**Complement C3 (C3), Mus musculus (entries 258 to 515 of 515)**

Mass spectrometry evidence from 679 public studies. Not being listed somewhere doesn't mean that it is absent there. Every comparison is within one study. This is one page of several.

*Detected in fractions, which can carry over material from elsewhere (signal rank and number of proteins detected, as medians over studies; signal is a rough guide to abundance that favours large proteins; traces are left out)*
- prostate organoids, culture medium; #4 of 310 (1 study)
- cerebrospinal fluid, depleted of abundant proteins; #4 of 220 (1 study)
- Renca cells, extracellular vesicles; #9 of 840 (1 study)
- blood plasma, extracellular vesicles (Mus musculus with Homo sapiens with Plasmodium vivax); #5 of 250 (1 study)
- blood plasma, extracellular vesicles; #13 of 1500 (3 studies, 9 to 17)
- blood serum, VLDL; #11 of 960 (1 study)
- brain endothelial cells, extracellular vesicles; #27 of 4900 (1 study)
- blood serum, chylomicrons; #7 of 320 (1 study)
- bone marrow c-Kit+ cells, culture medium; #14 of 1000 (1 study)
- 8661 pancreatic cancer cells, culture medium; #26 of 2600 (1 study)
- blood serum, LDL; #11 of 400 (1 study)
- cortical cultures, culture medium (Mus musculus with Human alphaherpesvirus 1); #31 of 2600 (1 study)
- blood serum, depleted of abundant proteins; #17 of 740 (5 studies, 10 to 24)
- liver, extracellular matrix; #41 of 2800 (1 study)
- blood serum, extracellular vesicles (Mus musculus with Leishmania infantum); #14 of 280 (1 study)
- bone marrow neutrophils, neutrophil extracellular traps (Mus musculus with SFTS virus); #56 of 4200 (1 study)
- liver, post-nuclear supernatant; #55 of 3800 (1 study)
- lung, integral membranes; #42 of 2200 (1 study)
- blood plasma, VLDL; #12 of 170 (1 study)
- bronchoalveolar lavage fluid, extracellular vesicles; #18 of 280 (2 studies, 4 to 32)
- skeletal muscle, cytosol; #48 of 1500 (1 study)
- heart left ventricle, soluble fraction; #80 of 3800 (1 study)
- blood plasma, depleted of abundant proteins; #19 of 180 (1 study)
- blood serum, glycoprotein enrichment; #36 of 600 (1 study)
- blood serum, HDL; #39 of 610 (1 study)
- primary hepatocytes, insoluble fraction; #75 of 2200 (1 study)
- SCLC cells, extracellular vesicles; #77 of 2300 (1 study)
- bone marrow neutrophils, neutrophil extracellular traps; #110 of 4600 (1 study)
- lung, soluble fraction; #74 of 1900 (1 study)
- placenta, extracellular vesicles; #60 of 1200 (1 study)
- astrocytes, culture medium; #110 of 3400 (1 study)
- keratinocytes, culture medium; #36 of 330 (1 study)
- liver, cytoplasm; #180 of 6600 (1 study)
- primary neurons, culture medium; #48 of 450 (2 studies, 30 to 67)
- heart, membranes; #170 of 4900 (1 study)
- lung, insoluble fraction; #110 of 2000 (1 study)
- MC3T3-E1 osteoblasts, extracellular vesicles; #74 of 650 (1 study)
- gastrocnemius muscle, soluble fraction; #190 of 4300 (1 study)
- tail tendon, high salt/SDS extract; #100 of 1100 (1 study)
- lung, extracellular vesicles; #150 of 2600 (1 study)
- kidney, decellularized extracellular matrix; #32 of 110 (1 study)
- spleen, integral membranes; #150 of 2200 (1 study)
- Engelbreth-Holm-Swarm sarcoma, extracellular matrix; #150 of 1600 (1 study)
- Matrigel, extracellular matrix; #93 of 460 (1 study)
- T-cell blasts, exosomes; #250 of 3100 (1 study)
- MC38 cells, culture medium; #190 of 1800 (1 study)
- mouse embryonic fibroblasts, extracellular vesicles; #91 of 380 (1 study)
- gonadal white adipocytes, culture medium; #400 of 6900 (1 study)
- urinary bladder, integral membranes; #220 of 1800 (1 study)
- dermal microvascular endothelial cells, extracellular vesicles; #300 of 3300 (1 study)
- kidney, integral membranes; #220 of 1700 (1 study)
- heart, mitochondria; #250 of 2000 (3 studies, 250 to 650)
- liver, mitochondria; #250 of 2000 (7 studies, 120 to 610)
- heart, decellularized extracellular matrix; #290 of 2600 (1 study)
- pancreas, extracellular matrix-enriched fraction; #200 of 1200 (1 study)
- mast cell intracellular traps, secretome; #130 of 440 (1 study)
- heart, integral membranes; #220 of 1100 (1 study)
- pancreatic cancer cells, culture medium; #350 of 2800 (1 study)
- MH-S cells, extracellular vesicles; #460 of 4300 (1 study)
- kidney, extracted fraction; #380 of 2300 (1 study)
- lung, nuclear extract; #700 of 7400 (1 study)
- skeletal muscle, soluble fraction; #450 of 3100 (1 study)
- bone marrow, membranes; #760 of 8500 (1 study)
- tail tendon, soluble fraction; #430 of 2600 (1 study)
- cerebral cortex, cytosol; #810 of 8200 (1 study)
- 9091 pancreatic cancer cells, culture medium; #490 of 2700 (1 study)
- adipocytes, extracellular vesicles; #390 of 1800 (1 study)
- hepatocytes, culture medium; #360 of 1400 (1 study)
- pancreas, soluble fraction; #630 of 4000 (1 study)
- liver, membranes; #650 of 3500 (1 study)
- liver, nuclear extract; #980 of 6500 (1 study)
- brown adipose tissue, mitochondria; #640 of 2700 (2 studies, 300 to 980)
- cancer-associated fibroblasts, culture medium; #760 of 3400 (1 study)
- hippocampus, cytosol; #1300 of 7800 (1 study)
- liver, nucleus; #780 of 2800 (1 study)
- T-cell blasts, T-cell immunological synaptosomes; #870 of 3300 (1 study)
- kidney, nuclear extract; #1700 of 7200 (1 study)
- bone marrow, cytoplasm; #2200 of 7300 (1 study)

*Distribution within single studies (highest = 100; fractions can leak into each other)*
- right atrium 100, left atrium 96, right ventricle 44, left ventricle 39
- lung 100, heart 66, spleen 64, liver 54, down to telencephalon 27
- liver 100, kidney 80, brain 22
- lung 100, kidney 8, spleen 3
- tendon 100, skeletal muscle 23, muscle-tendon junction 16
- BV-2 cells 100, cultured microglia 1
- liver 100, kidney 81, brain 24
- subcutaneous white adipose tissue 100, gonadal adipose tissue 86, lung 68, heart 60, down to brain 7
- paw skin 100, sciatic nerve 50, dorsal root ganglion 44, dorsal spinal cord 8
- septum 100, cerebellum 99, tectum 68, striatum 54, down to frontal cortex 45
- fractions of 4T1 cells: motile vesicles 100, small extracellular vesicles 71, 2800 g pellet 59, large extracellular vesicles 30, down to blebbisomes 16

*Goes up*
- Lactobacillus reuteri lysate vs untreated, day 2 of differentiation, in 3T3-L1 adipocytes differentiated in culture: 5× (n=4)
- Lactobacillus reuteri lysate vs untreated, day 8 of differentiation, in 3T3-L1 adipocytes differentiated in culture: 3.8× (n=4)
- day 15 vs day 13, in amniotic fluid of mouse fetuses: 1.6× (n=3)
- day 17 vs day 11, in amniotic fluid of mouse fetuses: 4.7× (n=3)
- high-fat diet vs normal chow diet, in aorta arch of adult male Ldlr-/- mice: 2.2× (n=5)
- angiotensin II infusion vs saline, in aorta segments of adult male Apoe-/- mice: 1.7× (n=48)
- angiotensin II infusion vs saline, in aorta segments of adult male Ldlr-/- mice: 1.6× (n=48)
- high-fat diet vs regular chow diet, 6 months, in aorta of Ldlr-deficient mice: 1.8× (n=4)
- Mmp2 knockout vs wild type, in conditioned medium of primary astrocytes cultured from newborn mice: 1.5× (n=7)
- MYCi361 vs untreated, both activated, in primary B cells from mouse lymph nodes: 2.3× (n=3)
- TLR9 ligand added vs none, in wild-type B cells stimulated with anti-IgM and anti-CD40, in splenic CD23+ B cells from mice, purified and stimulated in vitro: 2.2× (n=4)
- TLR9 ligand added vs none, in Rock1 knockout B cells stimulated with anti-IgM and anti-CD40, in splenic CD23+ B cells from mice, purified and stimulated in vitro: 2.2× (n=4)
- Candida albicans infection vs naive, in TCRα-deficient mice, in blood plasma of TCRα-deficient mice: 1.8× (n=6)
- yeast infection (72 h) vs naive, in TCRα-knockout mice, in blood plasma of 8-week-old TCRα-knockout mice: 1.8× (n=6)
- adenine-induced chronic kidney disease vs control diet, both vehicle-treated, in blood serum of adult male C57BL/6JCrl mice: 1.7× (n=5)
- adenine-induced chronic kidney disease vs control diet, both vehicle-treated, in tibial bone marrow of adult male C57BL/6JCrl mice: 1.7× (n=5)
- Compound 27 Elovl1 inhibitor (5 days) vs vehicle, in cytoplasmic fraction of bone marrow cells from INR leukemic mice co-cultured with bone marrow endothelial cells: 3.4× (n=3)
- M1 polarisation vs M0, wild-type macrophages, in conditioned medium (secretome) of cultured wild-type mouse bone marrow-derived macrophages: quantified only in WT M1 (n=4)
- M1 polarisation vs M0, c-Rel knockout macrophages, in conditioned medium (secretome) of cultured c-Rel knockout mouse bone marrow-derived macrophages: quantified only in KO M1 (n=4)
- carbon black (162 µg, day 1) vs vehicle control, in bronchoalveolar lavage fluid of mice after intratracheal instillation: 2.2× (n=3)
- LPS (48 h) vs unchallenged, wild type mice, in bronchoalveolar lavage fluid of mice: 2.1×
- LPS (48 h) vs unchallenged, mannose receptor knockout mice, in bronchoalveolar lavage fluid of mice: 1.8×
- cold (6 °C) for 3 days vs thermoneutrality (30 °C), in crude mitochondrial fraction from brown adipose tissue of adult mice: quantified only in cold 3 d (n=3)
- cold (6 °C) for 7 days vs thermoneutrality (30 °C), in crude mitochondrial fraction from brown adipose tissue of adult mice: quantified only in cold 7 d (n=3)
- unstable plaque vs healthy plaque-free artery, in carotid artery and aortic vessel segments of ApoE-/- C57BL/6J mice on a high-fat diet after tandem stenosis surgery: 5.2× (n=8)
- A30P alpha-synuclein transgenic vs wild type, at 18 months of age, in cerebrospinal fluid of mice: 2.6× (n=6)
- 18 months vs 3 months of age, A30P transgenic, in cerebrospinal fluid of mice: 2.4× (n=6)
- DSS-induced colitis vs healthy control, in colon of adult C57BL/6 mice: 2.5× (n=2)
- DSS colitis day 10 vs healthy, in decellularized extracellular matrix of colon from mice: 2.4× (n=5)
- wild-type C. rodentium-attached cells (6 dpi) vs uninfected, in EpCAM+ colonic epithelial cells sorted from distal colon of C57BL/6 mice: 1.5× (n=3)
- C. rodentium-attached vs non-attached cells, wild-type infection at 6 dpi, in EpCAM+ colonic epithelial cells sorted from distal colon of C57BL/6 mice: 1.6× (n=3)
- C. rodentium-attached vs non-attached cells, CRM12 infection at 6 dpi, in EpCAM+ colonic epithelial cells sorted from distal colon of C57BL/6 mice: 1.6× (n=3)
- adenine-induced chronic kidney disease vs control diet, both vehicle-treated, in tibial cortical bone of adult male C57BL/6JCrl mice with bone marrow removed: 1.9× (n=5)
- Beng50 vs untreated, wild-type cells, in cultured mouse cells with wild-type ZNG1: 1.5× (n=4)
- anti-CD3 restimulation (4.5 h) vs IL-2 maintained unstimulated, both untreated, in mouse cytotoxic T lymphocytes (CD8+ effector T cells) expanded in culture: 2× (n=4)
- treated vs untreated, in distal colon of mice: 4.3× (n=8)
- aged (24 months) vs young (2 months), in decellularized extracellular matrix of heart tissue from mice: 1.4× (n=3)
- day 4 neutrophils vs day 0 progenitors, control cells, in neutrophils differentiated from mouse Hoxb8 cells for 4 days vs mouse Hoxb8 cell-derived progenitors, before differentiation: 1000× (n=3)
- treated vs untreated, in ileum of mice: 1.6× (n=8)
- interleukin-4 (24 h) vs untreated, in wild type cells, in immortalized adult-derived mouse microglial (IMG) cells: 1.9× (n=3)
- LPS (24 h) vs untreated, in wild type cells, in immortalized adult-derived mouse microglial (IMG) cells: 2.4× (n=3)
- interleukin-4 (24 h) vs untreated, in Kdm5b knockout cells, in immortalized adult-derived mouse microglial (IMG) cells: 2.6× (n=3)
- LPS (24 h) vs untreated, in Kdm5b knockout cells, in immortalized adult-derived mouse microglial (IMG) cells: 2.5× (n=3)
- Mycobacterium tuberculosis infection (MOI 5, 24 h) vs uninfected, in J774.2 mouse macrophage cells: 2.1× (n=3)
- unilateral ureteral obstruction vs sham operation, in kidney of adult mice: 2.1× (n=5)
- ischemia-reperfusion injury vs sham, both on control diet, in kidney of male mice: 2.5× (n=3)
- ischemia-reperfusion injury vs sham, both on methionine-deprived diet, in kidney of male mice: 2.1× (n=3)
- anti-THSD7A IgG vs control IgG, in wild-type mice, in isolated glomeruli of mice: 1.6× (n=7)
- DEN-induced tumor vs saline-treated liver, in mitochondria isolated from liver of adult C3H/HeJ mice: 2.1× (n=8)
- DEN-induced tumor vs nontumor tissue of DEN-treated mice, in mitochondria isolated from liver of adult C3H/HeJ mice: 2× (n=9)
- SEKI melanoma xenograft cachexia vs tumour-free controls, females, in liver of BALB/c nude mice: 1.4× (n=2)
- SEKI melanoma xenograft cachexia vs tumour-free controls, males, in liver of BALB/c nude mice: 2× (n=2)
- CCl4 vs olive oil control, in liver of male C57BL/6 mice: 1.4× (n=3)
- C26 tumour-bearing cachexia vs PBS control, both vehicle-treated, in liver of adult male CD2F1 mice: 2.9× (n=4)
- pandemic H1N1 (4 d) vs mock, in lungs of 22-week-old C57BL/6J mice: 3.4× (n=3)
- H5N1 NS1 mutant (4 d) vs mock, in lungs of 22-week-old C57BL/6J mice: 4.7× (n=3)
- H5N1 NS1 mutant (7 d) vs mock, in lungs of 22-week-old C57BL/6J mice: 2.7× (n=3)
- LPS vs saline control, in lung of adult male C57BL/6 mice: 2.3× (n=3)
- LPS plus insulin vs saline control, in lung of adult male C57BL/6 mice: 2.3× (n=3)
- bleomycin (21 days) vs PBS, in wild type, in lung of adult C57BL/6J mice: 1.7× (n=3)
- Bothrops jararaca venom (24 h) vs saline, in lung of mice: 1.9× (n=6)
- Neisseria OMVs (50 µg/mL, 24 h) vs PBS, in mouse macrophages in culture: 1.6× (n=3)
- Ba-EVs (periodontitis model) vs control EVs, in extracellular vesicles from mouse macrophage cultures: 5.5× (n=3)
- LPS (100 ng/ml, 24 h) vs untrained, in macrophages differentiated in culture from mouse Hoxb8 progenitors with M-CSF: 1.9× (n=4)
- poly(I:C) (10 µg/ml, 24 h) vs untrained, in macrophages differentiated in culture from mouse Hoxb8 progenitors with M-CSF: 2.8× (n=4)
- IgE and IL-4 vs untreated, in cultured primary mouse mast cells: 1.8× (n=4)
- GCN2iB vs DMSO, in low arginine medium, in mouse MBEC4 brain microvascular endothelial cells: 1.7× (n=3)
- day 21 vs day 7 of osteogenic differentiation, in matrix vesicles isolated from extracellular matrix of MC3T3-E1 mouse osteoblast cultures: 1.4× (n=3)
- monocytic MDSC vs TAM, in purified monocytic myeloid-derived suppressor cells differentiated ex vivo from bone marrow of C57BL/6 mice vs ex vivo differentiated bone marrow-derived myeloid cells of C57BL/6 mice cultured in B16F0-MCSF conditioned medium: 16× (n=3)
- CpG vs mock, in MutuDC dendritic cell line from mouse: quantified only in CpG (n=3)
- P0 vs E17, in neocortex lysate of CD-1 mice: 3× (n=3)
- postnatal day 15 vs day 10, in oocytes isolated from mouse ovaries: 6× (n=6)
- cerulein-induced acute pancreatitis vs sham, in pancreas of mice: 2.5× (n=6)
- treated vs untreated, in proximal colon of mice: 4.4× (n=8)
- Pkp2 conditional knockout vs control, in right ventricle of mice: 1.7× (n=5)
- C26 cancer cachexia vs saline-injected control, in myofibrillar fraction of gastrocnemius muscle of male CD2F1 mice: 4.3× (n=6)
- old vs young, in back skin of mice: 1.6× (n=4)
- skin incision vs sham, in skin of mice: 4.7× (n=3)
- imiquimod with vehicle gel vs vehicle gel only, in back skin of adult mice: 1.5× (n=6)
- 4 weeks vs 1 week of age, in spleen of C57BL/6J mice: 1.6× (n=10)
- smooth muscle-specific LRP1 knockout vs wild type, in superior mesenteric artery of 14-week-old mice: 4.7× (n=4)
- corneal abrasion (18 h) vs basal, in Pax6+/+ mice, in tears of adult female mice: 7.5× (n=5)
- corneal abrasion (18 h) vs basal, in Pax6+/- mutant mice, in tears of adult female mice: 24× (n=5)
- corneal abrasion (18 h) vs basal, in Pax6+/- mutant mice, in tears of adult male mice: 21× (n=5)
- human aromatase overexpression (AROM+) vs wild type, in testis of 11-month-old male mice: 3.2× (n=3)
- NHWD870 (4 mg/kg, 3 weeks) vs untreated, in testis of six-week-old male C57 mice: 1.8× (n=3)
- proximal tubule megalin deletion vs Cre-negative control, before cardiac arrest and CPR, in 24 h urine collections from adult LRP2(fl/fl);apoE-Cre mice: 6.5× (n=2)

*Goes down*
- low-quality vs standard-quality feeder layer, medium at 6 h, in conditioned medium of lethally irradiated mouse 3T3-J2 fibroblast feeder cells: 1.8× (n=3)
- rapamycin vs no rapamycin, both with anti-IgM + anti-CD40 + IL-4, in primary B cells from mouse lymph nodes, activated in culture: 9× (n=3)
- activated vs naive, in primary B cells from mouse lymph nodes: 2.4× (n=3)
- LPS and IL-4 (24 h) vs naive, in CD19+ B cells sorted from lymph nodes of adult C57BL/6 mice: 2.5× (n=3)
- anti-IgM (40 h) vs naive, in B cells purified from lymph nodes of adult C57BL/6 mice: 4.1× (n=3)
- anti-IgM + anti-CD40 (40 h) vs naive, in B cells purified from lymph nodes of adult C57BL/6 mice: 4.8× (n=3)
- anti-IgM + anti-CD40 + IL-4 (40 h) vs naive, in B cells purified from lymph nodes of adult C57BL/6 mice: 2.7× (n=3)
- 5 days after Trypanosoma brucei brucei infection vs before infection, in control Black mice, in blood plasma of C57BL/6 (Black) mice: 2.8× (n=4)
- 5 days after Trypanosoma brucei brucei infection vs before infection, in haptoglobin-knockout mice, in blood plasma of haptoglobin-knockout mice: 2.1× (n=4)
- 12 days after Trypanosoma brucei brucei infection vs before infection, in control Black mice, in blood plasma of C57BL/6 (Black) mice: 2.6× (n=3)
- 12 days after Trypanosoma brucei brucei infection vs before infection, in haptoglobin-knockout mice, in blood plasma of haptoglobin-knockout mice: 1.8× (n=3)
- GATA-2 -77 enhancer mutant vs wild type, in FACS-sorted blood progenitor cells from mice: 4× (n=3)
- malaria-associated ARDS at 9 days post-infection vs uninfected control, in serum of adult male DBA/2 mice: 1.6× (n=4)
- malaria-associated ARDS at 9 days post-infection vs uninfected control, in DTT/ACN-treated serum of adult male DBA/2 mice: 2× (n=4)
- malaria-associated ARDS at 9 days post-infection vs uninfected control, in TCA/acetone-precipitated serum of adult male DBA/2 mice: 1.8× (n=4)
- methyl beta-cyclodextrin (24 h) vs vehicle, in membrane fraction of bone marrow cells from INR leukemic mice cultured ex vivo: 1.6× (n=3)
- chronic inflammation vs control, in CD11b-low precursors, in Ly6C-high CD11b-low monocytes (homeostatic osteoclast precursors) sorted from bone marrow of mice: 1.7× (n=4)
- 4 weeks vs 1 week of age, in brain of C57BL/6J mice: 1.9× (n=9)
- 1 µM angiotensin II vs control, in small extracellular vesicles from mouse brain endothelial cells: 1.6× (n=3)
- Pex2 knockout vs control, in brainstem of 10-day-old mice: 2.4× (n=5)
- JQ1 vs no inhibitor, both with poly I:C, in extracellular vesicles from bronchoalveolar lavage fluid of C57BL/6J mice: 1.8× (n=6)
- 12 weeks high-fat diet vs chow diet, in wild type, in brown adipose tissue of mice: 1.4× (n=4)
- FOXK1 overexpression vs empty vector, non-stimulated, in primary CD4+ T cells from mice transduced with a Foxk1 vector vs primary CD4+ T cells from mice transduced with an empty vector: 1.5× (n=4)
- FOXK1 overexpression vs empty vector, both activated with CD3/CD28 for 24 h, in primary CD4+ T cells from mice transduced with a Foxk1 vector vs primary CD4+ T cells from mice transduced with an empty vector: 1.7× (n=4)
- FOXK1 overexpression vs empty vector, both activated with CD3/CD28 for 48 h, in primary CD4+ T cells from mice transduced with a Foxk1 vector vs primary CD4+ T cells from mice transduced with an empty vector: 1.7× (n=4)
- germ-free vs conventional microbiota, in cecum of adult female C57BL/6J mice: 2.4× (n=7)
- Pex2 knockout vs control, in cerebellum of 10-day-old mice: 2.2× (n=5)
- Pex2 knockout vs control, in cerebral cortex of 10-day-old mice: 1.9× (n=5)
- neonatal vs normal-hearing adult, in cochleae of male BALB/c mice vs cochleae of adult male BALB/c mice: 2.1× (n=3)
- ZNG1 mutant vs wild type, both with Beng50, in cultured mouse cells with mutant ZNG1 vs cultured mouse cells with wild-type ZNG1: 3.8× (n=4)
- CYLD-deficient vs wild-type, day 4 of reprogramming, in mouse embryonic fibroblasts and early iPSC colonies during reprogramming with Yamanaka factors: 1.8× (n=3)
- 8 weeks high-fat diet vs 8 weeks regular chow, in epididymal visceral white adipose tissue of mice: 1.5× (n=5)
- 4 weeks high-fat diet then 4 weeks chow vs 8 weeks regular chow, in epididymal visceral white adipose tissue of mice: 1.6× (n=5)
- cardiac-specific Cox10 knockout vs wild type, in heart of young mice: 1.5× (n=5)
- TGFB1 vs untreated, in wild-type hepatocytes, in conditioned medium (secretome) of cultured wild-type mouse hepatocytes: quantified only in WT control (n=4)
- TGFB1 vs untreated, in c-Rel knockout hepatocytes, in conditioned medium (secretome) of cultured c-Rel knockout mouse hepatocytes: 5.5× (n=4)
- CCDC134 knockout vs control sgRen, in Hoxb8-immortalized myeloid progenitors from C57BL/6 mice differentiated into macrophages in culture: 1.6× (n=4)
- differentiated enterocyte-like state (Wnt inhibition with IWP-2) vs crypt-like state (Wnt stimulation with CHIR99021), in culture medium of mini-gut organoids grown from mouse Lgr5+ intestinal stem cells: 1.6× (n=2)
- ethanol vs untreated, in wild-type cells, in mouse kidney medullary (KM) cells: quantified only in WT untreated (n=3)
- NPLC0393 vs no NPLC0393, both with CCl4, in liver of male C57BL/6 mice: 1.4× (n=3)
- hepatocyte Tsc1 knockout vs wild type, in livers of adult female mice after 24 h fasting: 1.6× (n=4)
- liver-specific Lonp1 knockout vs wild type, in liver of mice: 3.1× (n=3)
- Adh5 knockout vs wild type, both bleomycin-treated, in lung of adult C57BL/6J mice: 1.5× (n=3)
- 450 mOsm/l medium vs 350 mOsm/l control, both at 37 °C, in quiescent primary lung fibroblasts from mice, grown to confluence in culture: 1.4× (n=2)
- 32 °C vs 37 °C, both in 350 mOsm/l medium, in quiescent primary lung fibroblasts from mice, grown to confluence in culture: 1.7× (n=2)
- anoxia vs normoxia, both in soft collagen matrix, in NIH 3T3 mouse fibroblasts embedded in 3D collagen type I matrices: 1.9× (n=3)
- stiff vs soft collagen matrix, both in normoxia, in NIH 3T3 mouse fibroblasts embedded in 3D collagen type I matrices: 1.7× (n=3)
- BB94 vs DMSO, in conditioned medium of cultured pancreatic cancer cells derived from KPCP mouse tumors: 2.6× (n=3)
- CAG-TFAM overexpression vs control, in skeletal muscle of C57BL/6N mice: 2.5× (n=4)
- zileuton vs vehicle gel, both with imiquimod, in back skin of adult mice: 1.8× (n=6)
- cligosiban vs vehicle gel, both with imiquimod, in back skin of adult mice: 1.6× (n=6)
- anti-IL-17RA antibody vs vehicle gel, both with imiquimod, in back skin of adult mice: 1.7× (n=6)
- Tekt5 knockout vs wild type, in epididymal spermatozoa of adult C57BL/6J mice: 2.2× (n=3)
- cold (5 °C) vs thermoneutral (30 °C), 3 weeks, in subcutaneous white adipose tissue of male C57BL/6J mice: 1.6× (n=5)

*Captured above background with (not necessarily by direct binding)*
- light irradiation (100 mA) vs no light, in biotin-labeled proteins enriched from mouse cerebellum after in vivo photo-proximity labeling with GRID2 nanobody Nb381-DBF and labeling reagent 3 (Hyd-PEG4-dBt): 2.1× (n=2)
- TRF2 ChIP vs IgG ChIP, in ChIP pull-downs of crosslinked chromatin from mouse R1E embryonic stem cells: 2.2× (n=4)
- anti-Z-AAT immunoprecipitation in PiZ mice vs in wild-type mice, in anti-human alpha-1 antitrypsin immunoprecipitates from livers of male C57BL/6J mice: 6.9× (n=4)
- SSBP1 antibody vs PABPC1 antibody, in antibody-guided proximity-labeling pull-downs from mouse RAW264.7 macrophage cells: 2.6× (n=3)

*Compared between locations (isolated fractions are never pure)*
- MoVes vs small EVs, in extracellular vesicles from mouse 4T1 breast cancer cells: 1.5× higher (n=3)
- MoVes vs large EVs, in extracellular vesicles from mouse 4T1 breast cancer cells: 2.9× higher (n=3)
- cerebellum vs frontal cortex, in Mus musculus: 2× higher (n=8)
- GFP-positive interneurons vs GFP-negative cells, both sham, in Mus musculus: 1.7× lower (n=6)
- dorsal spinal cord vs dorsal root ganglia, in Mus musculus: 5.2× lower (n=6)
- kidney vs brain, in Mus musculus: 3.5× higher (n=2)
- kidney vs brain, in Mus musculus: 3.3× higher (n=2)
- kidney vs liver, ZT4, in Mus musculus nuclear extract: 2.2× lower (n=3)
- kidney vs liver, ZT7, in Mus musculus nuclear extract: 1.8× lower (n=3)
- left atrium vs left ventricle, in heart tissue of mice: 2.1× higher (n=3)
- liver vs brain, in Mus musculus: 4.5× higher (n=2)
- liver vs brain, in Mus musculus: 4.1× higher (n=2)
- lung vs kidney, in Mus musculus: 11× higher (n=3)
- mesangial cells vs endothelial cells, in Mus musculus: 3.1× higher (n=5)
- pDC vs cDC2, in Mus musculus: 2.4× lower (n=4)
- right atrium vs right ventricle, in heart tissue of mice: 2.2× higher (n=3)
- epithelial cell-enriched fraction vs whole jejunum tissue, in Mus musculus: 2.3× lower (n=9)
- TIS vs parental cell lysate, in Mus musculus T-cell blasts: 31× higher (n=3)
- TIS vs parental cell lysate, in Mus musculus T-cell blasts: 21× higher (n=3)
- tendon vs central muscle, in soleus muscle of mice, dissected into parts: 4.4× higher (n=4)
- tendon vs muscle-tendon junction, in soleus muscle of mice, dissected into parts: 5.7× higher (n=4)

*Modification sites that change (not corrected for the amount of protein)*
- S671 phosphorylation (P01027): insulin stimulation vs no insulin, both untreated, in 3T3-L1 adipocytes differentiated in culture from fibroblasts: 1.6× higher (n=4)
- S671 phosphorylation (P01027): TNF vs untreated, both insulin-stimulated, in mouse 3T3-L1 adipocytes differentiated in culture: 1.6× higher (n=4)
- S671 phosphorylation (P01027): 32 °C vs 37 °C, both in 350 mOsm/l medium, in quiescent primary lung fibroblasts from mice, grown to confluence in culture: 2× lower (n=2)